**Cilia- and flagella-associated protein 58 (Cfap58), Mus musculus**

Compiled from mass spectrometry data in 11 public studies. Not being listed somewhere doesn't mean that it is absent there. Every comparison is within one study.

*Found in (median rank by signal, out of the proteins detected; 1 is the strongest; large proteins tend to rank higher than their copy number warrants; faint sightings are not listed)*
- sperm [#620 of 4600 (2 studies, 490 to 760)]
- testis [#2600 of 5100 (2 studies, 200 to 4900)]
- cortical GFP-negative cells [#2400 of 3900 (2 studies, 1600 to 3100)]
- round spermatids [#4400 of 7000 (1 study)]

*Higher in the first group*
- valinomycin vs vehicle, in mouse NIH-3T3 fibroblasts: 1.5x (n=3)
- zygotene vs leptotene spermatocytes, in sorted male germ cells from mouse testis: 2x (n=3)

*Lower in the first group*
- Tmem232 knockout vs wild type, in sperm from the cauda epididymis of 8-week-old male mice: 3.1x (n=3)
- Mov10l1 conditional knockout vs littermate control, in testes of adult mice: 4.3x (n=5)

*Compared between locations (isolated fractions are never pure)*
- cerebellum vs hippocampus, males, in Mus musculus synaptic membranes: 2.1x higher (n=4)
- GFP-positive interneurons vs GFP-negative cells, both from sham mice, in Mus musculus: 1.6x lower (n=6)